# HDLBP, Vigilin, Sus scrofa

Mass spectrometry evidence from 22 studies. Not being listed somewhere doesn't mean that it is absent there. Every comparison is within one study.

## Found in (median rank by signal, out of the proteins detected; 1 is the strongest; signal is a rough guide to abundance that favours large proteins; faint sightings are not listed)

• pancreas: no. 200 of 6500 (2 studies, 170 to 220)
• anterior pituitary cells: no. 360 of 6400 (1 study)
• granulosa cells: no. 300 of 3700 (2 studies, 84 to 510)
• airway leukocytes: no. 300 of 2400 (1 study)
• pancreatic ductal organoids: no. 580 of 8300 (1 study)
• lung lower lobe: no. 580 of 3200 (1 study)
• lung upper lobe: no. 560 of 2900 (1 study)
• pituitary gland: no. 860 of 6400 (1 study)
• left atrium: no. 950 of 5200 (1 study)
• liver: no. 570 of 1900 (1 study)
• lung: no. 870 of 4200 (2 studies, 600 to 1100)
• right atrium: no. 960 of 5200 (1 study)
• artery: no. 640 of 2100 (1 study)
• lung: no. 430 of 920 (1 study)
• left ventricle: no. 1000 of 5000 (1 study)
• right ventricle: no. 1100 of 5000 (1 study)
• peripheral blood mononuclear cells: no. 910 of 2800 (1 study)
• cerebral cortex: no. 1300 of 4600 (1 study)
• longissimus dorsi muscle: no. 1600 of 5100 (1 study)
• caudate nucleus: no. 1800 of 5100 (1 study)
• vocal fold: no. 1100 of 1600 (1 study)
• heart: no. 1500 of 2400 (1 study)
• skeletal muscle: no. 1700 of 3000 (1 study)

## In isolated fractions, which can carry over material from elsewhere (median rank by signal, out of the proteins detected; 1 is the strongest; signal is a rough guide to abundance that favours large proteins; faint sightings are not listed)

• artery, decellularized extracellular matrix: no. 430 of 2400 (1 study)
• liver, microsomes: no. 400 of 1800 (1 study)

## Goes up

• Duchenne muscular dystrophy model (DMD exon 52 deletion) vs wild type [skeletal muscle (tibialis cranialis) of 3.5-month-old pigs]: 1.7x (n=3)

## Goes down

• 240 days vs 60 days of age [backfat of Ningxiang barrow pigs]: 1.5x (n=3)
• 360 days vs 60 days of age [backfat of Ningxiang barrow pigs]: 1.4x (n=3)
• 6 months vs 0 months old, small-body Lijiang pigs [longissimus dorsi muscle of small-body Lijiang pigs]: 1.9x (n=3)